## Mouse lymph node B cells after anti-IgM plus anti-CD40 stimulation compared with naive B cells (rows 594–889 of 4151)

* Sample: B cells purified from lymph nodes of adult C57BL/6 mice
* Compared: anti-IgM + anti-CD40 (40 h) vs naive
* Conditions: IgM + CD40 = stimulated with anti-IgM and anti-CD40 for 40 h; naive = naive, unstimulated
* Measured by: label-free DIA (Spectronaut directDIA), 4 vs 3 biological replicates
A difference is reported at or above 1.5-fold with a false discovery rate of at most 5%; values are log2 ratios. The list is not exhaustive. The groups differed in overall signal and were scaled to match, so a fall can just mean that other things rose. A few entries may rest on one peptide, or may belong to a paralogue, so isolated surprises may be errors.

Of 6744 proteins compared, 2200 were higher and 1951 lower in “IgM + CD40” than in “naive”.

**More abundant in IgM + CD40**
* Cox7b [P56393]  +2.9, 3/3 agree
* Tex30 [Q3TUU5]  +2.9, 4/4 agree
* Pms1 [Q8K119]  +2.9, 4/4 agree
* Aven [Q9D9K3]  +2.9, 4/4 agree
* Mknk2 [Q8CDB0]  +2.9, 4/4 agree
* Ftsj3 [Q9DBE9]  +2.9, 4/4 agree
* Dhfr [P00375]  +2.8, 4/4 agree
* Fdps [Q920E5]  +2.8, 4/4 agree
* Rttn [Q8R4Y8]  +2.8, 4/4 agree
* Chchd4 [Q8VEA4]  +2.8, 4/4 agree
* Mcm7 [Q61881]  +2.8, 4/4 agree
* Vcpkmt [Q8C436]  +2.8, 4/4 agree
* Spc25 [Q3UA16]  +2.8, 4/4 agree
* Rpl4 [Q9D8E6]  +2.8, 4/4 agree
* Ddx28 [Q9CWT6]  +2.8, 4/4 agree
* Morf4l2 [Q9R0Q4]  +2.8, 4/4 agree
* Gpcpd1 [Q8C0L9]  +2.8, 4/4 agree
* Acot7 [Q91V12]  +2.8, 4/4 agree
* Nedd4 [P46935]  +2.8, 4/4 agree
* Nckipsd [Q9ESJ4]  +2.8, 4/4 agree
* Mad2l1 [Q9Z1B5]  +2.8, 4/4 agree
* Mcm4 [P49717]  +2.8, 4/4 agree
* Sdc4 [O35988]  +2.8, 4/4 agree
* Atp5pf [P97450]  +2.7, 4/4 agree
* Ybx3 [Q9JKB3]  +2.7, 4/4 agree
* Timm8a1 [Q9WVA2]  +2.7, 4/4 agree
* Nadk [P58058]  +2.7, 4/4 agree
* Dhrsx [Q8VBZ0]  +2.7, 4/4 agree
* Txndc16 [Q7TN22]  +2.7, 4/4 agree
* Txndc9 [Q9CQ79]  +2.7, 4/4 agree
* Cuedc2 [Q9CXX9]  +2.7, 4/4 agree
* Nampt [Q99KQ4]  +2.7, 4/4 agree
* Bzw2 [Q91VK1]  +2.7, 4/4 agree
* Mcm2 [P97310]  +2.7, 4/4 agree
* Kifc1 [Q9QWT9]  +2.7, 4/4 agree
* Coq8b [Q566J8]  +2.7, 4/4 agree
* Knop1 [Q9Z2Q2]  +2.7, 4/4 agree
* Znf281 [Q99LI5]  +2.7, 4/4 agree
* Cbx4 [O55187]  +2.7, 4/4 agree
* Ubap2 [Q91VX2]  +2.7, 4/4 agree
* Hmbox1 [Q8BJA3]  +2.7, 3/3 agree
* Top2a [Q01320]  +2.7, 4/4 agree
* Pfkp [Q9WUA3]  +2.7, 4/4 agree
* Lyar [Q08288]  +2.6, 4/4 agree
* Ralb [Q9JIW9]  +2.6, 4/4 agree
* Dnajc21 [E9Q8D0]  +2.6, 4/4 agree
* Zng1 [Q8VEH6]  +2.6, 4/4 agree
* Usp36 [B1AQJ2]  +2.6, 4/4 agree
* Kdm5c [P41230]  +2.6, 4/4 agree
* Nudt4 [Q8R2U6]  +2.6, 4/4 agree
* Cd44 [P15379]  +2.6, 4/4 agree
* Gca [Q8VC88]  +2.6, 4/4 agree
* Anapc10 [Q8K2H6]  +2.6, 4/4 agree
* Casp3 [P70677]  +2.6, 4/4 agree
* Mettl6 [Q8BVH9]  +2.6, 4/4 agree
* Calcoco1 [Q8CGU1]  +2.6, 4/4 agree
* Uck2 [Q99PM9]  +2.6, 4/4 agree
* Ssr2 [Q9CPW5]  +2.6, 4/4 agree
* Irf4 [Q64287]  +2.6, 4/4 agree
* Alcam [Q61490]  +2.6, 4/4 agree
* Slc3a2 [P10852]  +2.6, 4/4 agree
* Pola2 [P33611]  +2.5, 4/4 agree
* Slc7a1 [Q09143]  +2.5, 4/4 agree
* Itga6 [Q61739]  +2.5, 4/4 agree
* Pdp2 [Q504M2]  +2.5, 4/4 agree
* Tmem167a [Q9CR64]  +2.5, 4/4 agree
* Abcf2 [Q99LE6]  +2.5, 4/4 agree
* Mrm3 [Q5ND52]  +2.5, 4/4 agree
* Mkln1 [O89050]  +2.5, 4/4 agree
* Grpel2 [O88396]  +2.5, 4/4 agree
* Coa3 [Q9D2R6]  +2.5, 4/4 agree
* Tnfaip3 [Q60769]  +2.5, 4/4 agree
* Ctps1 [P70698]  +2.5, 4/4 agree
* Sh2d2a [Q9QXK9]  +2.5, 4/4 agree
* Impdh2 [P24547]  +2.5, 4/4 agree
* Slc25a17 [O70579]  +2.5, 4/4 agree
* Tnrc6a [Q3UHK8]  +2.5, 4/4 agree
* Cox7c [P17665]  +2.5, 4/4 agree
* Rplp1 [P47955]  +2.5, 4/4 agree
* Cdc34 [Q8CFI2]  +2.5, 4/4 agree
* Golm1 [Q91XA2]  +2.5, 4/4 agree
* Gtf2e2 [Q9D902]  +2.5, 4/4 agree
* Rpl13a [P19253]  +2.5, 4/4 agree
* Cdc123 [Q8CII2]  +2.5, 4/4 agree
* Ddx54 [Q8K4L0]  +2.5, 4/4 agree
* Kdm3a [Q6PCM1]  +2.5, 4/4 agree
* Hat1 [Q8BY71]  +2.5, 4/4 agree
* Nufip2 [Q5F2E7]  +2.4, 4/4 agree
* Atxn10 [P28658]  +2.4, 4/4 agree
* Rif1 [Q6PR54]  +2.4, 4/4 agree
* Nolc1 [E9Q5C9]  +2.4, 4/4 agree
* Mrpl57 [Q9CQF8]  +2.4, 4/4 agree
* Acsl4 [Q9QUJ7]  +2.4, 4/4 agree
* Rlim [Q9WTV7]  +2.4, 4/4 agree
* Mrpl42 [Q9CPV3]  +2.4, 4/4 agree
* Smim8 [Q9CQQ0]  +2.4, 4/4 agree
* Orc2 [Q60862]  +2.4, 4/4 agree
* Ttc27 [Q8CD92]  +2.4, 4/4 agree

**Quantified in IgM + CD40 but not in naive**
* Knl1 [Q66JQ7]  4/4 replicates
* Fam185a [Q7TPD2]  4/4 replicates
* Srebf2 [Q3U1N2]  4/4 replicates
* Gtse1 [Q8R080]  4/4 replicates
* Cks2 [P56390]  4/4 replicates
* Alas1 [Q8VC19]  4/4 replicates
* Tcf4 [Q60722]  4/4 replicates
* Utp14b [Q6EJB6]  4/4 replicates
* Stx11 [Q9D3G5]  4/4 replicates
* Pole4 [Q9CQ36]  4/4 replicates
* Mllt10 [O54826]  4/4 replicates
* Sc5d [O88822]  4/4 replicates
* Tet2 [Q4JK59]  4/4 replicates
* Cdca3 [Q99M54]  4/4 replicates
* Jade3 [Q6IE82]  4/4 replicates
* Fads2 [Q9Z0R9]  4/4 replicates
* Plod3 [Q9R0E1]  4/4 replicates
* Gla [P51569]  4/4 replicates
* Akirin2 [B1AXD8]  4/4 replicates
* Dnajc15 [Q78YY6]  4/4 replicates
* Coq10b [Q3THF9]  4/4 replicates
* Ubiad1 [Q9DC60]  4/4 replicates
* Gng12 [Q9DAS9]  4/4 replicates
* Wdr62 [Q3U3T8]  4/4 replicates
* Pabir1 [Q9DB52]  4/4 replicates
* Med9 [Q8VCS6]  4/4 replicates
* Timm8b [P62077]  4/4 replicates
* Lrrc58 [Q3UGP9]  4/4 replicates
* Ift25 [Q9D6H2]  4/4 replicates
* Axl [Q00993]  4/4 replicates
* Mgme1 [Q9CXC3]  4/4 replicates
* Aspm [Q8CJ27]  4/4 replicates
* Kif14 [L0N7N1]  4/4 replicates
* Maoa [Q64133]  4/4 replicates
* Pmm1 [O35621]  4/4 replicates
* Pyroxd1 [Q3TMV7]  4/4 replicates
* Dgkh [D3YXJ0]  4/4 replicates
* Jun [P05627]  4/4 replicates
* Usp37 [Q8C0R0]  4/4 replicates
* Tfb2m [Q3TL26]  4/4 replicates
* Fbxo5 [Q7TSG3]  4/4 replicates
* Map3k20 [Q9ESL4]  4/4 replicates
* Arhgap19 [Q8BRH3]  4/4 replicates
* Shisa8 [J3QNX5]  4/4 replicates
* Ckap2l [Q7TS74]  4/4 replicates
* Spag5 [Q7TME2]  4/4 replicates
* Mis12 [Q9CY25]  4/4 replicates
* Litaf [Q9JLJ0]  4/4 replicates
* Mef2b [O55087]  4/4 replicates
* Wee1 [P47810]  4/4 replicates
* Cnot6 [Q8K3P5]  4/4 replicates
* Hivep1 [Q03172]  4/4 replicates
* Mlkl [Q9D2Y4]  4/4 replicates
* Cry1 [P97784]  4/4 replicates
* Batf [O35284]  4/4 replicates
* Fzr1 [Q9R1K5]  4/4 replicates
* Hs2st1 [Q8R3H7]  4/4 replicates
* Gcsh [Q91WK5]  4/4 replicates
* Pycr1 [Q922W5]  4/4 replicates
* Cldnd1 [Q9CQX5]  4/4 replicates
* Ccnb2 [P30276]  4/4 replicates
* Mtbp [Q8BJS8]  4/4 replicates
* Kct2 [Q8K201]  4/4 replicates
* Samtor [Q8BXK4]  4/4 replicates
* Recql4 [Q75NR7]  4/4 replicates
* Egr2 [P08152]  4/4 replicates
* Fanca [Q9JL70]  4/4 replicates
* Mib1 [Q80SY4]  4/4 replicates
* Lrrc8d [Q8BGR2]  4/4 replicates
* Bard1 [O70445]  4/4 replicates
* Kif18b [Q6PFD6]  4/4 replicates
* Ppfibp1 [Q8C8U0]  4/4 replicates
* Slfn9 [B1ARD6]  4/4 replicates
* Abcb6 [Q9DC29]  4/4 replicates
* Knstrn [Q9D9Z1]  4/4 replicates
* Zranb3 [Q6NZP1]  4/4 replicates
* Lrr1 [D3YY91]  4/4 replicates
* Lad1 [P57016]  4/4 replicates
* Ccnd2 [P30280]  4/4 replicates
* Slc1a4 [O35874]  4/4 replicates
* Cox11 [Q6P8I6]  4/4 replicates
* Pim1 [P06803]  4/4 replicates
* Dctd [Q8K2D6]  4/4 replicates
* Polh [Q9JJN0]  4/4 replicates
* Nsl1 [Q8K305]  4/4 replicates
* Cpped1 [Q8BFS6]  4/4 replicates
* Mybl2 [P48972]  4/4 replicates
* Siva1 [O54926]  4/4 replicates
* Nabp1 [Q8BGW5]  4/4 replicates
* Tyw3 [Q8BSA9]  4/4 replicates
* Asph [Q8BSY0]  4/4 replicates
* Per1 [O35973]  4/4 replicates
* Gpsm3 [Q3U1Z5]  4/4 replicates
* Bhlhe40 [O35185]  4/4 replicates
* Fut8 [Q9WTS2]  4/4 replicates
* Psmc3ip [O35047]  4/4 replicates
* Ticrr [Q8BQ33]  4/4 replicates
* Cd70 [O55237]  4/4 replicates
* Rad54b [Q6PFE3]  4/4 replicates

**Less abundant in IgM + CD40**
* Atg16l2 [Q6KAU8]  -2.9, 4/4 agree
* Dennd3 [A2RT67]  -2.9, 4/4 agree
* Pik3c2b [E9QAN8]  -2.9, 4/4 agree
* Scrn3 [Q3TMH2]  -2.9, 4/4 agree
* Ppm1m [Q8BU27]  -2.8, 4/4 agree
* Rigi [Q6Q899]  -2.8, 4/4 agree
* Dennd6a [Q8BH65]  -2.8, 4/4 agree
* Calhm2 [Q8VEC4]  -2.8, 4/4 agree
* Slc25a24 [Q8BMD8]  -2.8, 2/2 agree
* Tnfaip8l2 [Q9D8Y7]  -2.8, 4/4 agree
* Thbs4 [Q9Z1T2]  -2.8, 3/3 agree
* Upf3a [Q3ULJ3]  -2.8, 3/3 agree
* Itprip [Q3TNL8]  -2.8, 4/4 agree
* Depdc5 [P61460]  -2.8, 3/3 agree
* Itpr3 [P70227]  -2.8, 4/4 agree
* Acss2 [Q9QXG4]  -2.8, 4/4 agree
* Sh3pxd2a [O89032]  -2.8, 3/3 agree
* Fadd [Q61160]  -2.8, 4/4 agree
* Slc28a2 [O88627]  -2.8, 4/4 agree
* Faah [O08914]  -2.8, 4/4 agree
* Cntrob [Q8CB62]  -2.8, 4/4 agree
* Brwd1 [Q921C3]  -2.8, 3/3 agree
* Pgap1 [Q3UUQ7]  -2.8, 4/4 agree
* Hsd11b1 [P50172]  -2.7, 4/4 agree
* Znf22 [Q9ERU3]  -2.7, 4/4 agree
* Col6a3 [A0A087WS16]  -2.7, 2/2 agree
* Znf146 [Q8BQN6]  -2.7, 2/2 agree
* Glyctk [Q8QZY2]  -2.7, 2/2 agree
* Ptgr1 [Q91YR9]  -2.7, 4/4 agree
* Serpind1 [P49182]  -2.7, 3/3 agree
* Dguok [Q9QX60]  -2.7, 4/4 agree
* Acbd5 [Q5XG73]  -2.7, 2/2 agree
* Tdrd7 [Q8K1H1]  -2.7, 3/3 agree
* Ets1 [P27577]  -2.7, 4/4 agree
* Fcsk [Q7TMC8]  -2.7, 3/3 agree
* Gimap7 [Q8R379]  -2.7, 4/4 agree
* Isg20 [Q9JL16]  -2.7, 4/4 agree
* Suox [Q8R086]  -2.7, 4/4 agree
* Dhx40 [Q6PE54]  -2.7, 4/4 agree
* Pcif1 [P59114]  -2.7, 4/4 agree
* Ralgps2 [Q9ERD6]  -2.7, 4/4 agree
* Idnk [Q8R0J8]  -2.7, 4/4 agree
* Rps6kb2 [Q9Z1M4]  -2.6, 4/4 agree
* Col1a1 [P11087]  -2.6, 3/3 agree
* Odf2 [A3KGV1]  -2.6, 4/4 agree
* Sfxn3 [Q91V61]  -2.6, 4/4 agree
* Klhl14 [Q69ZK5]  -2.6, 4/4 agree
* Lrrk2 [Q5S006]  -2.6, 4/4 agree
* Cep250 [Q60952]  -2.6, 4/4 agree
* Brms1l [Q3U1T3]  -2.6, 4/4 agree
* Trappc14 [Q3UTZ3]  -2.6, 4/4 agree
* Zbtb2 [Q3V3W4]  -2.6, 4/4 agree
* Cd2 [P08920]  -2.6, 4/4 agree
* Nudt8 [Q9CR24]  -2.6, 4/4 agree
* Igfbp2 [P47877]  -2.6, 4/4 agree
* Slc43a2 [Q8CGA3]  -2.6, 2/2 agree
* Rdh12 [Q8BYK4]  -2.6, 4/4 agree
* Znf639 [Q99KZ6]  -2.6, 2/2 agree
* Mthfs [Q9D110]  -2.6, 4/4 agree
* Sema4b [Q62179]  -2.6, 2/2 agree
* Ikzf3 [O08900]  -2.6, 4/4 agree
* Hmcn1 [D3YXG0]  -2.6, 3/3 agree
* Pigb [Q9JJQ0]  -2.6, 2/2 agree
* Rab6b [P61294]  -2.6, 4/4 agree
* Haao [Q78JT3]  -2.6, 4/4 agree
* Il16 [O54824]  -2.6, 4/4 agree
* Taf3 [Q5HZG4]  -2.6, 3/3 agree
* Rhoh [Q9D3G9]  -2.6, 3/3 agree
* Hp1bp3 [Q3TEA8]  -2.6, 4/4 agree
* Fis1 [Q9CQ92]  -2.6, 4/4 agree
* Crip1 [P63254]  -2.5, 4/4 agree
* H1-1 [P43275]  -2.5, 4/4 agree
* Cmpk2 [Q3U5Q7]  -2.5, 4/4 agree
* Stk11ip [Q3TAA7]  -2.5, 4/4 agree
* Ptk2b [Q9QVP9]  -2.5, 4/4 agree
* Atp6v0a2 [P15920]  -2.5, 4/4 agree
* Krt19 [P19001]  -2.5, 4/4 agree
* Paxx [Q8K0Y7]  -2.5, 4/4 agree
* Arhgef11 [Q68FM7]  -2.5, 3/3 agree
* Wdr81 [Q5ND34]  -2.5, 4/4 agree
* Dpy30 [Q99LT0]  -2.5, 4/4 agree
* Borcs6 [Q9D6W8]  -2.5, 4/4 agree
* Tbck [Q8BM85]  -2.5, 3/3 agree
* Rcbtb1 [Q6NXM2]  -2.5, 2/2 agree
* Spi1 [P17433]  -2.5, 4/4 agree
* Dap [Q91XC8]  -2.5, 4/4 agree
* Coq8a [Q60936]  -2.5, 4/4 agree
* Scai [Q8C8N2]  -2.5, 2/2 agree
* Vim [P20152]  -2.5, 4/4 agree
* Pfkfb4 [Q6DTY7]  -2.5, 4/4 agree
* Dennd2d [Q91VV4]  -2.5, 4/4 agree
* Ighv3-6 [P18531]  -2.5, 4/4 agree
* Prr14 [Q7TPN9]  -2.5, 4/4 agree
* Hvcn1 [Q3U2S8]  -2.5, 4/4 agree
* Stard3 [Q61542]  -2.5, 4/4 agree
* H2-DMa [P28078]  -2.5, 4/4 agree
* Gbp4 [A4UUI3]  -2.5, 4/4 agree
* Xpc [P51612]  -2.4, 4/4 agree
* Kansl2 [Q8BQR4]  -2.4, 4/4 agree